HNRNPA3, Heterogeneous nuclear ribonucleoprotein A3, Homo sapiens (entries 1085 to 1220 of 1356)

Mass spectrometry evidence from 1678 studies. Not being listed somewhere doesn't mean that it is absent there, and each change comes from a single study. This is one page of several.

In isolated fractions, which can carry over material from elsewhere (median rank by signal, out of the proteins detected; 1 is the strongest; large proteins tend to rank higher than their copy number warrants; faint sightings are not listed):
- pancreatic cancer cell lines, nucleus  rank 470 of 2800 (1 study)
- SW480 cells, extracellular vesicles  rank 400 of 2000 (1 study)
- fibroblasts, organelles  rank 730 of 6700 (1 study)
- iPSC-derived motor neurons, synaptosomes  rank 520 of 3300 (1 study)
- Jurkat cells, extracellular vesicles  rank 570 of 4100 (2 studies, 520 to 630)
- EBV B lymphoblastoid cells, cell surface  rank 470 of 2700 (1 study)
- lung cancer cell lines, culture medium  rank 580 of 4100 (1 study)
- PANC-1 cells, culture medium  rank 490 of 2800 (1 study)
- Huh7 cells, polysomes (Homo sapiens with Zika virus)  rank 280 of 960 (1 study)
- dental pulp stem cells, culture medium  rank 440 of 2300 (1 study)
- HEK293T cells, mitochondria  rank 480 of 2700 (1 study)
- LNCaP cells, extracellular vesicles  rank 570 of 3800 (1 study)
- HIPEC cells, extracellular vesicles  rank 440 of 2200 (1 study)
- breast cancer cell lines, culture medium  rank 360 of 1500 (1 study)
- MDA-MB-231 cells, extracellular vesicles  rank 420 of 2000 (1 study)
- retina, extracellular vesicles  rank 340 of 1300 (1 study)
- H2228 cells, culture medium  rank 350 of 1300 (1 study)
- aorta, whole extract  rank 340 of 1200 (1 study)
- MDA-MB-231 cells, cytosol  rank 620 of 4200 (1 study)
- LoVo cells, culture medium  rank 450 of 2100 (1 study)
- 3D bone model, culture medium  rank 470 of 2300 (1 study)
- NBL-S cells, plasma membrane  rank 700 of 4800 (1 study)
- cancer-associated fibroblasts, culture medium  rank 650 of 4100 (1 study)
- SUIT-2 cells, culture medium  rank 440 of 1900 (1 study)
- myotubes, culture medium  rank 510 of 2500 (1 study)
- ASC52telo cells, extracellular vesicles  rank 640 of 3700 (1 study)
- AMO-1 cells, cell surface  rank 540 of 2600 (3 studies, 100 to 740)
- IMR-5 cells, plasma membrane  rank 720 of 4500 (1 study)
- HS-5 cells, culture medium  rank 470 of 1900 (1 study)
- L363 cells, cell surface  rank 600 of 3000 (1 study)
- liver, microsomes  rank 690 of 3800 (1 study)
- A549 cells, early endosomes (Homo sapiens with Influenza A virus)  rank 960 of 7400 (1 study)
- stomach, ultrafiltrate below 10 kDa  rank 460 of 1700 (1 study)
- SW480 cells, culture medium  rank 680 of 3700 (2 studies, 400 to 960)
- angular gyrus, Sarkosyl-soluble fraction  rank 720 of 4000 (1 study)
- LS1034 cells, culture medium  rank 870 of 5700 (1 study)
- appendix, lysosome-enriched fraction  rank 540 of 2100 (1 study)
- A549 cells, late endosomes (Homo sapiens with Influenza A virus)  rank 990 of 7200 (1 study)
- HT-29 cells, extracellular vesicles  rank 560 of 2300 (1 study)
- SK-BR-3 cells, membranes  rank 580 of 2500 (1 study)
- HEK293T cells, extracellular vesicles  rank 540 of 2100 (3 studies, 540 to 760)
- Man-13 embryonic stem cells, culture medium  rank 570 of 2300 (1 study)
- neuroblastoma xenograft, plasma membrane  rank 770 of 4300 (1 study)
- HUVEC, extracellular matrix deposit  rank 490 of 1700 (1 study)
- HBEC34-KT cells, culture medium  rank 840 of 5000 (1 study)
- HEK293 cells, mitochondria  rank 700 of 3400 (5 studies, 400 to 830)
- RPMI 8226 cells, cell surface  rank 650 of 2900 (2 studies, 600 to 700)
- primary NK cells, extracellular vesicles  rank 500 of 1700 (1 study)
- HCT116 cells, mitochondria  rank 630 of 2700 (1 study)
- HEK293F cells, cytosol  rank 650 of 2900 (1 study)
- fibroblasts, organelles (Homo sapiens with Murine respirovirus)  rank 1000 of 6700 (1 study)
- vascular smooth muscle cells, extracellular vesicles  rank 770 of 3900 (1 study)
- U2OS cells, mitochondria-enriched membranes  rank 790 of 3900 (1 study)
- MIHA cells, extracellular vesicles  rank 530 of 1800 (1 study)
- SK-N-AS cells, plasma membrane  rank 840 of 4400 (1 study)
- blood plasma, depleted of abundant proteins  rank 600 of 2200 (1 study)
- SK-N-BE(2)-C cells, plasma membrane  rank 920 of 4900 (1 study)
- RKO cells, culture medium  rank 620 of 2200 (1 study)
- lung, soluble fraction  rank 640 of 2300 (1 study)
- DOK cells, migrasomes  rank 640 of 2300 (1 study)
- iPSC-derived astrocytes, extracellular vesicles (Homo sapiens with JC polyomavirus)  rank 840 of 3600 (1 study)
- bronchial epithelial cells, mucus  rank 900 of 4000 (1 study)
- umbilical vein endothelial cells, mitochondria (Homo sapiens with Acinetobacter baumannii)  rank 730 of 2600 (1 study)
- colorectal cancer organoids, culture medium  rank 920 of 3700 (1 study)
- HEK293T cells, lysosomes  rank 790 of 2700 (1 study)
- nasal epithelial cells, mucus  rank 970 of 4000 (1 study)
- HEK293F cells, cytoplasm  rank 1200 of 5700 (1 study)
- MM.1S cells, cell surface  rank 850 of 2900 (1 study)
- NB-EBC1 cells, plasma membrane  rank 1300 of 5000 (1 study)
- hippocampus, lysis buffer extract  rank 1200 of 4300 (1 study)
- Huh7 cells, cytoplasm  rank 1600 of 5700 (1 study)

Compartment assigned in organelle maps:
- nucleus  NCI-H1568 cells, NCI-H1975 cells, NCI-H2009 cells, NCI-H727 cells, MRC-5 cells, fibroblasts, U2OS cells, liver, HEK293 cells, SGBS adipocytes, SGBS preadipocytes, THP-1 cells, iNeurons, CFBE41o- cells

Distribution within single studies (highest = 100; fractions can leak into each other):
- autonomic ganglia cancer cell lines 100, bone cancer cell lines 98, haematopoietic and lymphoid cancer cell lines 88, urinary tract cancer cells 77, down to thyroid cancer cells 42
- HCC1143 cells 100, MDA-MB-157 cells 76, HCC38 cells 70, MCF7 cells 68, down to T47D cells 46
- embryoid bodies 100, embryonic stem cells 85, foreskin fibroblasts 53
- U-937 cells 100, HEL92.1.7 cells 93, THP-1 cells 87, MV4-11 cells 87, down to ME-1 cells 37
- RPMI-7951 cells 100, G-361 cells 80, SH-4 cells 65, SK-MEL-1 cells 63, down to SK-MEL-3 cells 36
- PNT2 cells membranes 100, SK-BR-3 cells membranes 53, Caco-2 cells membranes 28
- Jurkat cells 100, HEK293T cells 75, SK-N-AS cells 67, CAL-33 cells 39
- stromal vascular fraction 100, white adipose tissue 56, adipocytes 38
- HEK293T cells 100, HCT116 cells 81, U2OS cells 80, RPE1 cells 54
- HepG2 cells 100, HuH-6 cells 88, Huh7 cells 78, Hep3B cells 73, down to HLE cells 33
- K562 cells 100, Jurkat cells 98, SK-MEL-147 cells 96, NCI-H2030 cells 88, down to NCI-H1975 cells 46
- H929 cells extracellular vesicles 100, MM.1S cells extracellular vesicles 49, U266 cells extracellular vesicles 36
- SW1990 cells 100, AsPC-1 cells 75, MIA PaCa-2 cells 59, HPAC cells 59, down to Panc 10.05 cells 49
- HepG2 cells 100, Huh-6 cells 88, Huh7 cells 78, Hep3B cells 72, down to HLE cells 33
- NCI-H23 cells culture medium 100, NCI-H1437 cells culture medium 86, NCI-H1975 cells culture medium 44
- astrocytes membranes 100, GIN28 cells membranes 59, GIN8 cells membranes 41, GIN31 cells membranes 38
- fractions of neural stem cells: nucleus 100, cytosol 16, whole 15
- fractions of HEK293T cells: microsomes 100, whole 59, SEC61b-positive ER membrane vesicles 32
- fractions of MDA-MB-231 cells: small extracellular vesicles 100, blebbisomes 86, large extracellular vesicles 39, motile vesicles 36

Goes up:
- vemurafenib (24 h) vs untreated, in human A375 melanoma cells: 1.8x (n=3)
- HIV-1 and SARS-CoV-2 co-infection vs mock, in primary human brain astrocytes cultured from healthy cortical tissue: 1.5x (n=3)
- 7 days storage vs immediate processing, citrate tube, in large extracellular vesicles isolated from blood plasma of healthy adults: quantified only in Citrate 7 d (n=3)
- cysteine vs untreated, in human cultured cells: 1.7x (n=3)
- 120 days of differentiation vs undifferentiated stem cells, in human neocortex-derived neuroepithelial stem cell cultures: 1.9x (n=2)
- Barrett's esophagus vs normal esophagus, in esophageal biopsies from humans: 1.6x (n=5)
- GTPBP8 knockout vs wild type, in mitochondria isolated from human HEK293 cells: 2x (n=3)
- sodium butyrate plus IL-5 (5 days) vs undifferentiated, in human HL-60 clone 15 cells: 1.8x (n=4)
- narciclasine (24 h) vs DMSO, in human HMC3 microglial cells: 1.5x (n=3)
- 50 µM mitragynine (24 h) vs DMSO vehicle, in human HT-29 colorectal adenocarcinoma cells: 1.6x (n=5)
- PRDX6 siRNA vs non-targeting siRNA, in senescent cells, in ionizing radiation-induced senescent human hTERT RPE-1 cells: 1.5x (n=8)
- poliovirus (3 h) vs mock, in polysomes isolated from human Huh7 cells: 2.1x (n=3)
- poliovirus (4 h) vs mock, in polysomes isolated from human Huh7 cells: 4.9x (n=3)
- induced hepatocytes vs iPSCs, both control, in induced hepatocytes differentiated from human iPSCs in culture vs human induced pluripotent stem cells: 1.8x (n=5)
- 9 days of differentiation vs undifferentiated iPSCs, in human iPSC-derived NGN2-induced glial-free excitatory neurons (igNeurons) differentiated from iPSCs: 1.6x (n=3)
- JC polyomavirus infection (day 14) vs mock infection, in small extracellular vesicles from the supernatant of human iPSC-derived astrocytes: 1.9x (n=4)
- JC polyomavirus infection (day 21) vs mock infection, in small extracellular vesicles from the supernatant of human iPSC-derived astrocytes: 3.3x (n=4)
- JC polyomavirus infection (day 28) vs mock infection, in small extracellular vesicles from the supernatant of human iPSC-derived astrocytes: 3.9x (n=4)
- TNFα and IL-1β stimulation (14 days) vs unstimulated, in small extracellular vesicles from the supernatant of human iPSC-derived astrocytes: 4.6x (n=5)
- day 3 vs day 0 of doxycycline-induced NGN3 differentiation, in human NGN3-inducible iPSC-derived neurons (NGN3m line) differentiated in culture: 1.8x (n=3)
- day 5 vs day 0 of doxycycline-induced NGN3 differentiation, in human NGN3-inducible iPSC-derived neurons (NGN3m line) differentiated in culture: 2.6x (n=3)
- day 7 of differentiation vs day 0 iPSCs, in human Ff-I01 iPSCs differentiated into hepatocyte-like cells in 2D culture: 1.6x (n=3)
- day 11 of differentiation vs day 0 iPSCs, in human Ff-I01 iPSCs differentiated into hepatocyte-like cells in 2D culture: 1.3x (n=3)
- day 13 of differentiation vs day 0 iPSCs, in human Ff-I01 iPSCs differentiated into hepatocyte-like cells in 2D culture: 1.4x (n=3)
- day 17 of differentiation vs day 0 iPSCs, in human Ff-I01 iPSCs differentiated into hepatocyte-like cells in 2D culture: 1.8x (n=2)
- T-cell-mediated rejection vs stable graft function control, in formalin-fixed paraffin-embedded kidney transplant biopsies from patients: 2.8x (n=5, technical repeats)
- polyomavirus BK nephropathy vs stable graft function control, in formalin-fixed paraffin-embedded kidney transplant biopsies from patients: 3.2x (n=5, technical repeats)
- lymphocyte-rich hepatocellular carcinoma vs adjacent normal tissue, in formalin-fixed paraffin-embedded liver tissue from patients with hepatocellular carcinoma: 1.8x (n=13)
- fibrotic uninvolved airways vs non-fibrotic control airways, in airway cells laser-microdissected from human lung tissue sections: 1.6x (n=6)
- co-culture with neural progenitor cells vs spheroids alone, in human MCF-7 breast cancer cells FACS-sorted from 3D spheroids: 1.4x (n=4)
- acinar cell carcinoma vs normal, in formalin-fixed paraffin-embedded pancreas tissue from people: 1.5x (n=9)
- pancreatoblastoma vs normal, in formalin-fixed paraffin-embedded pancreas tissue from people: 1.5x (n=9)
- synovial sarcoma vs undifferentiated pleomorphic sarcoma, in formalin-fixed paraffin-embedded soft tissue sarcoma tumours from patients: 2.2x (n=8)
- oxaliplatin vs untreated, both with scramble siRNA, in human SW620 colorectal cancer cells: 2.3x (n=3)
- oxaliplatin vs untreated, both with OGT knockdown, in human SW620 colorectal cancer cells: 2.1x (n=3)
- SW620 vs SW480 cells, in human SW620 colorectal adenocarcinoma cells vs human SW480 colorectal adenocarcinoma cells: 1.3x (n=3)
- Pladienolide B (1.5 nM, 48 h) vs untreated, in human SW620 colorectal adenocarcinoma cells: 1.3x (n=3)
- CPSF6 knockdown vs non-silencing control, both at 37 °C, in human U-2 OS osteosarcoma cells: 1.5x (n=4)
- CPSF6 knockdown vs non-silencing control, both at 32 °C, in human U-2 OS osteosarcoma cells: 1.6x (n=4)
- TNF plus Smac mimetic plus IDN-6556 (3 h) vs untreated, in culture supernatant of human U937 cells: 1.8x (n=4)
- TNF plus Smac mimetic plus IDN-6556 (7 h) vs untreated, in culture supernatant of human U937 cells: 3x (n=4)
- IDN-6556 added to TNF plus Smac mimetic (7 h), in culture supernatant of human U937 cells: 2.4x (n=4)

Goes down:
- 22Rv1 prostate cancer cells vs benign RWPE-1 cells, both in MEM, in human 22Rv1 prostate cancer cells vs human RWPE-1 benign prostate epithelial cells: 6.8x (n=3)
- actinomycin D + nutlin-3a vs untreated, in human A549 lung carcinoma cells (lysate): 1.8x (n=3)
- Alzheimer's disease vs age-matched controls, in angular gyrus of human brain, sarkosyl-insoluble fraction: 2.1x (n=44)